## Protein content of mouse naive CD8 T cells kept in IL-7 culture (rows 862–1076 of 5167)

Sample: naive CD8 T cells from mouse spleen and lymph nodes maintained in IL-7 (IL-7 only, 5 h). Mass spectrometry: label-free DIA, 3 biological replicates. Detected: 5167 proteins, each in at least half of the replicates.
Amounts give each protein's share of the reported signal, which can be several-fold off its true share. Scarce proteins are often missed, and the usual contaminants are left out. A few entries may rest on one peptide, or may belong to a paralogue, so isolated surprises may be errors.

| Rank | Gene | Name | Share (ppm) |
| --- | --- | --- | --- |
| 862 | Ptk2b | Protein-tyrosine kinase 2-beta | 86 |
| 863 | Dlat | Dihydrolipoyllysine-residue acetyltransferase component of pyruvate dehydrogenase complex, mitochondrial | 86 |
| 864 | Psmc6 | 26S proteasome regulatory subunit 10B | 86 |
| 865 | Dock10 | Dedicator of cytokinesis protein 10 | 86 |
| 866 | Aak1 | AP2-associated protein kinase 1 | 86 |
| 867 | Sec23b | Protein transport protein Sec23B | 86 |
| 868 | Cpsf1 | Cleavage and polyadenylation specificity factor subunit 1 | 86 |
| 869 | Mlec | Malectin | 86 |
| 870 | Snw1 | SNW domain-containing protein 1 | 85 |
| 871 | Mcm7 | DNA replication licensing factor MCM7 | 85 |
| 872 | Psmc5 | 26S proteasome regulatory subunit 8 | 85 |
| 873 | Raver1 | Ribonucleoprotein PTB-binding 1 | 85 |
| 874 | Trap1 | Heat shock protein 75 kDa, mitochondrial | 85 |
| 875 | Vps35 | Vacuolar protein sorting-associated protein 35 | 84 |
| 876 | Pmpcb | Mitochondrial-processing peptidase subunit beta | 84 |
| 877 | Ablim1 | Actin-binding LIM protein 1 | 84 |
| 878 | Hnrnph2 | Heterogeneous nuclear ribonucleoprotein H2 | 84 |
| 879 | Rab10 | Ras-related protein Rab-10 | 84 |
| 880 | Ptges3 | Prostaglandin E synthase 3 | 84 |
| 881 | Utp15 | U3 small nucleolar RNA-associated protein 15 homolog | 84 |
| 882 | Psmb3 | Proteasome subunit beta type-3 | 83 |
| 883 | Ndufb11 | NADH dehydrogenase [ubiquinone] 1 beta subcomplex subunit 11, mitochondrial | 83 |
| 884 | Grb2 | Growth factor receptor-bound protein 2 | 83 |
| 885 | Casp8 | Caspase-8 | 83 |
| 886 | Hsd17b12 | Very-long-chain 3-oxoacyl-CoA reductase | 83 |
| 887 | Abcf1 | ATP-binding cassette sub-family F member 1 | 83 |
| 888 | Bdh1 | D-beta-hydroxybutyrate dehydrogenase, mitochondrial | 82 |
| 889 | Hspa1l | Heat shock 70 kDa protein 1-like | 82 |
| 890 | Sympk | Symplekin | 82 |
| 891 | Bax | Apoptosis regulator BAX | 82 |
| 892 | Gpx1 | Glutathione peroxidase 1 | 82 |
| 893 | Acads | Short-chain specific acyl-CoA dehydrogenase, mitochondrial | 82 |
| 894 | Ube2l3 | Ubiquitin-conjugating enzyme E2 L3 | 82 |
| 895 | Purb | Transcriptional regulator protein Pur-beta | 82 |
| 896 | Sumo2 | Small ubiquitin-related modifier 2 | 82 |
| 897 | Gspt1 | Eukaryotic peptide chain release factor GTP-binding subunit ERF3A | 81 |
| 898 | Rps15 | Small ribosomal subunit protein uS19 | 81 |
| 899 | Eif3f | Eukaryotic translation initiation factor 3 subunit F | 81 |
| 900 | Ppp1ca | Serine/threonine-protein phosphatase PP1-alpha catalytic subunit | 81 |
| 901 | Otub1 | Ubiquitin thioesterase OTUB1 | 81 |
| 902 | Mov10 | Putative helicase MOV-10 | 81 |
| 903 | Tes | Testin | 81 |
| 904 | Snrpc | U1 small nuclear ribonucleoprotein C | 81 |
| 905 | Pafah1b1 | Platelet-activating factor acetylhydrolase IB subunit beta | 81 |
| 906 | Atp13a1 | Endoplasmic reticulum transmembrane helix translocase | 80 |
| 907 | Tars1 | Threonine--tRNA ligase 1, cytoplasmic | 80 |
| 908 | Max | Protein max | 80 |
| 909 | Prdx5 | Peroxiredoxin-5, mitochondrial | 80 |
| 910 | Ndufa7 | NADH dehydrogenase [ubiquinone] 1 alpha subcomplex subunit 7 | 79 |
| 911 | Zc3hav1 | Zinc finger CCCH-type antiviral protein 1 | 79 |
| 912 | Gcn1 | Stalled ribosome sensor GCN1 | 79 |
| 913 | Ppid | Peptidyl-prolyl cis-trans isomerase D | 79 |
| 914 | Npepps | Puromycin-sensitive aminopeptidase | 79 |
| 915 | Psmd12 | 26S proteasome non-ATPase regulatory subunit 12 | 78 |
| 916 | Camk2d | Calcium/calmodulin-dependent protein kinase type II subunit delta | 78 |
| 917 | Rbm25 | RNA-binding protein 25 | 78 |
| 918 | Impdh2 | Inosine-5'-monophosphate dehydrogenase 2 | 78 |
| 919 | Prkcb | Protein kinase C beta type | 78 |
| 920 | Hdgfl2 | Hepatoma-derived growth factor-related protein 2 | 78 |
| 921 | Cstf3 | Cleavage stimulation factor subunit 3 | 77 |
| 922 | Wbp11 | WW domain-binding protein 11 | 77 |
| 923 | Serf2 | Small EDRK-rich factor 2 | 77 |
| 924 | Ddx23 | DEAD (Asp-Glu-Ala-Asp) box polypeptide 23 | 77 |
| 925 | Arhgap25 | Rho GTPase-activating protein 25 | 77 |
| 926 | Sacm1l | Phosphatidylinositol-3-phosphatase SAC1 | 77 |
| 927 | Cdv3 | Protein CDV3 | 77 |
| 928 | Mrps26 | Small ribosomal subunit protein mS26 | 76 |
| 929 | Got1 | Aspartate aminotransferase, cytoplasmic | 76 |
| 930 | Pabpc4 | Polyadenylate-binding protein | 76 |
| 931 | Flnb | Filamin-B | 76 |
| 932 | Sephs1 | Selenide, water dikinase 1 | 76 |
| 933 | Arhgap4 | Rho GTPase-activating protein 4 | 76 |
| 934 | Dnajc7 | DnaJ homolog subfamily C member 7 | 75 |
| 935 | Edf1 | Endothelial differentiation-related factor 1 | 75 |
| 936 | Nedd8 | Ubiquitin-like protein NEDD8 | 75 |
| 937 | Men1 | Menin | 75 |
| 938 | Lcp2 | Lymphocyte cytosolic protein 2 | 74 |
| 939 | Srrm1 | Serine/arginine repetitive matrix protein 1 | 74 |
| 940 | Glod4 | Glyoxalase domain-containing protein 4 | 74 |
| 941 | Myo9b | Unconventional myosin-IXb | 74 |
| 942 | Smarcc1 | SWI/SNF complex subunit SMARCC1 | 74 |
| 943 | Arid1a | AT-rich interactive domain-containing protein 1A | 74 |
| 944 | Oxct1 | Succinyl-CoA:3-ketoacid coenzyme A transferase 1, mitochondrial | 73 |
| 945 | Smap2 | Stromal membrane-associated protein 2 | 73 |
| 946 | G3bp1 | Ras GTPase-activating protein-binding protein 1 | 73 |
| 947 | Fam107b | Protein FAM107B | 72 |
| 948 | Gnai3 | Guanine nucleotide-binding protein G(i) subunit alpha-3 | 72 |
| 949 | Nat10 | RNA cytidine acetyltransferase | 72 |
| 950 | Lnpep | Leucyl-cystinyl aminopeptidase | 72 |
| 951 | Capza2 | F-actin-capping protein subunit alpha-2 | 72 |
| 952 | Zc3h15 | Zinc finger CCCH domain-containing protein 15 | 72 |
| 953 | Ipo5 | Importin-5 | 72 |
| 954 | Cdkn1b | Cyclin-dependent kinase inhibitor 1B | 72 |
| 955 | Adrm1 | Proteasomal ubiquitin receptor ADRM1 | 72 |
| 956 | Prpf3 | U4/U6 small nuclear ribonucleoprotein Prp3 | 72 |
| 957 | Atxn2l | Ataxin-2-like protein | 71 |
| 958 | Pitpna | Phosphatidylinositol transfer protein alpha isoform | 71 |
| 959 | Gltp | Glycolipid transfer protein | 71 |
| 960 | Copg2 | Coatomer subunit gamma-2 | 71 |
| 961 | Golga2 | Golgin subfamily A member 2 | 71 |
| 962 | Q9D937 | Uncharacterized protein C11orf98 homolog | 71 |
| 963 | Gmfg | Glia maturation factor gamma | 71 |
| 964 | Gatd3 | Glutamine amidotransferase-like class 1 domain-containing protein 3, mitochondrial | 71 |
| 965 | Pspc1 | Paraspeckle component 1 | 71 |
| 966 | Trir | Telomerase RNA component interacting RNase | 71 |
| 967 | Aifm1 | Apoptosis-inducing factor 1, mitochondrial | 70 |
| 968 | Spr | Sepiapterin reductase | 70 |
| 969 | Rpn2 | Dolichyl-diphosphooligosaccharide--protein glycosyltransferase subunit 2 | 70 |
| 970 | Sf3a2 | Splicing factor 3A subunit 2 | 70 |
| 971 | Ik | Protein Red | 70 |
| 972 | Znf207 | BUB3-interacting and GLEBS motif-containing protein ZNF207 | 70 |
| 973 | Ppa1 | Inorganic pyrophosphatase | 70 |
| 974 | Pgm1 | Phosphoglucomutase-1 | 70 |
| 975 | Srsf6 | Serine/arginine-rich splicing factor 6 | 70 |
| 976 | Efhd2 | EF-hand domain-containing protein D2 | 70 |
| 977 | Vcpip1 | Deubiquitinating protein VCPIP1 | 70 |
| 978 | Ephx1 | Epoxide hydrolase 1 | 70 |
| 979 | Rrbp1 | Ribosome-binding protein 1 | 70 |
| 980 | Ftl1 | Ferritin light chain 1 | 70 |
| 981 | Syncrip | Heterogeneous nuclear ribonucleoprotein Q | 70 |
| 982 | Ide | Insulin-degrading enzyme | 69 |
| 983 | Eif5 | Eukaryotic translation initiation factor 5 | 69 |
| 984 | Prkacb | cAMP-dependent protein kinase catalytic subunit beta | 69 |
| 985 | Prmt1 | Protein arginine N-methyltransferase 1 | 69 |
| 986 | Ubqln2 | Ubiquilin-2 | 69 |
| 987 | Snrpg | Small nuclear ribonucleoprotein G | 69 |
| 988 | Dnajc2 | DnaJ homolog subfamily C member 2 | 69 |
| 989 | Plrg1 | Pleiotropic regulator 1 | 68 |
| 990 | Gnl3 | Guanine nucleotide-binding protein-like 3 | 68 |
| 991 | Gatad2a | Transcriptional repressor p66 alpha | 68 |
| 992 | Ago1 | Protein argonaute-1 | 68 |
| 993 | Rock1 | Rho-associated protein kinase 1 | 68 |
| 994 | Zmat2 | Zinc finger matrin-type protein 2 | 68 |
| 995 | Rab14 | Ras-related protein Rab-14 | 68 |
| 996 | Actr1b | Beta-centractin | 68 |
| 997 | Psmd13 | 26S proteasome non-ATPase regulatory subunit 13 | 68 |
| 998 | Tubb3 | Tubulin beta-3 chain | 68 |
| 999 | Cat | Catalase | 68 |
| 1000 | Rtf1 | RNA polymerase-associated protein RTF1 homolog | 68 |
| 1001 | Hdac1 | Histone deacetylase 1 | 67 |
| 1002 | Dnajc9 | DnaJ homolog subfamily C member 9 | 67 |
| 1003 | Mta3 | Metastasis-associated protein MTA3 | 67 |
| 1004 | Upf1 | Regulator of nonsense transcripts 1 | 67 |
| 1005 | Rrp9 | U3 small nucleolar RNA-interacting protein 2 | 67 |
| 1006 | Srp68 | Signal recognition particle subunit SRP68 | 67 |
| 1007 | Gtf2f1 | General transcription factor IIF subunit 1 | 67 |
| 1008 | Ahcyl2 | Putative adenosylhomocysteinase 3 | 66 |
| 1009 | Mical1 | [F-actin]-monooxygenase MICAL1 | 66 |
| 1010 | Nudt21 | Cleavage and polyadenylation specificity factor subunit 5 | 66 |
| 1011 | Atp2a2 | Sarcoplasmic/endoplasmic reticulum calcium ATPase 2 | 66 |
| 1012 | Chtop | Chromatin target of PRMT1 protein | 66 |
| 1013 | Eif2b5 | Translation initiation factor eIF2B subunit epsilon | 66 |
| 1014 | Xrcc5 | X-ray repair cross-complementing protein 5 | 65 |
| 1015 | Celf2 | CUGBP Elav-like family member 2 | 65 |
| 1016 | Spn | Leukosialin | 65 |
| 1017 | Eif2s2 | Eukaryotic translation initiation factor 2 subunit 2 | 65 |
| 1018 | Tsn | Translin | 65 |
| 1019 | RTRAF | RNA transcription, translation and transport factor protein | 65 |
| 1020 | Aldh4a1 | Delta-1-pyrroline-5-carboxylate dehydrogenase, mitochondrial | 65 |
| 1021 | Eif2a | Eukaryotic translation initiation factor 2A | 65 |
| 1022 | Mtap | S-methyl-5'-thioadenosine phosphorylase | 65 |
| 1023 | Galk2 | N-acetylgalactosamine kinase | 65 |
| 1024 | Glyr1 | Cytokine-like nuclear factor N-PAC | 65 |
| 1025 | Cdc37 | Hsp90 co-chaperone Cdc37 | 65 |
| 1026 | Ssrp1 | FACT complex subunit SSRP1 | 64 |
| 1027 | Psmb9 | Proteasome subunit beta type-9 | 64 |
| 1028 | Nucb1 | Nucleobindin-1 | 64 |
| 1029 | Sf3b4 | Splicing factor 3B subunit 4 | 64 |
| 1030 | Xrcc6 | X-ray repair cross-complementing protein 6 | 64 |
| 1031 | Ercc6l2 | DNA excision repair protein ERCC-6-like 2 | 64 |
| 1032 | Blvra | Biliverdin reductase A | 64 |
| 1033 | Sumo1 | Small ubiquitin-related modifier 1 | 64 |
| 1034 | Srm | Spermidine synthase | 64 |
| 1035 | Dnttip2 | Deoxynucleotidyltransferase terminal-interacting protein 2 | 64 |
| 1036 | Mars1 | Methionine--tRNA ligase, cytoplasmic | 64 |
| 1037 | Sec24c | Sec24-related gene family, member C (S. cerevisiae) | 64 |
| 1038 | Ap2a1 | AP-2 complex subunit alpha-1 | 63 |
| 1039 | Eral1 | GTPase Era, mitochondrial | 63 |
| 1040 | Tpp2 | Tripeptidyl-peptidase 2 | 63 |
| 1041 | Cacybp | Calcyclin-binding protein | 63 |
| 1042 | C1qbp | Complement component 1 Q subcomponent-binding protein, mitochondrial | 63 |
| 1043 | Git2 | ARF GTPase-activating protein GIT2 | 63 |
| 1044 | Cdkn2aip | CDKN2A-interacting protein | 63 |
| 1045 | Yy1 | Transcriptional repressor protein YY1 | 63 |
| 1046 | Hsd17b4 | Peroxisomal multifunctional enzyme type 2 | 63 |
| 1047 | Strn | Striatin | 63 |
| 1048 | Gtpbp1 | GTP-binding protein 1 | 62 |
| 1049 | Heatr1 | HEAT repeat-containing 1 | 62 |
| 1050 | Tbca | Tubulin-specific chaperone A | 62 |
| 1051 | Fip1l1 | Pre-mRNA 3'-end-processing factor FIP1 | 62 |
| 1052 | Dnmt1 | DNA (cytosine-5)-methyltransferase 1 | 62 |
| 1053 | Psmb7 | Proteasome subunit beta type-7 | 62 |
| 1054 | Runx3 | Runt-related transcription factor 3 | 62 |
| 1055 | Pnp | Purine nucleoside phosphorylase | 62 |
| 1056 | Arhgap30 | Rho GTPase-activating protein 30 | 62 |
| 1057 | Stk24 | Serine/threonine-protein kinase 24 | 62 |
| 1058 | Zc3h18 | Zinc finger CCCH domain-containing protein 18 | 62 |
| 1059 | Samm50 | Sorting and assembly machinery component 50 homolog | 62 |
| 1060 | Crkl | Crk-like protein | 61 |
| 1061 | Nop10 | H/ACA ribonucleoprotein complex subunit 3 | 61 |
| 1062 | Wdr82 | WD repeat-containing protein 82 | 61 |
| 1063 | Gmps | GMP synthase [glutamine-hydrolyzing] | 61 |
| 1064 | Tmem109 | Voltage-gated monoatomic cation channel TMEM109 | 61 |
| 1065 | Ddx6 | Probable ATP-dependent RNA helicase DDX6 | 61 |
| 1066 | Sgsh | Heparan N-sulfatase | 61 |
| 1067 | Ola1 | Obg-like ATPase 1 | 61 |
| 1068 | Lap3 | Cytosol aminopeptidase | 61 |
| 1069 | Cd2 | T-cell surface antigen CD2 | 61 |
| 1070 | Eif3j1 | Eukaryotic translation initiation factor 3 subunit J-A | 61 |
| 1071 | Rrp12 | RRP12-like protein | 61 |
| 1072 | Arhgef6 | Rho guanine nucleotide exchange factor 6 | 60 |
| 1073 | Ctbp1 | C-terminal-binding protein 1 | 60 |
| 1074 | Prkcq | Protein kinase C theta type | 60 |
| 1075 | Ilf2 | Interleukin enhancer-binding factor 2 | 60 |
| 1076 | Tor1aip1 | Torsin-1A-interacting protein 1 | 60 |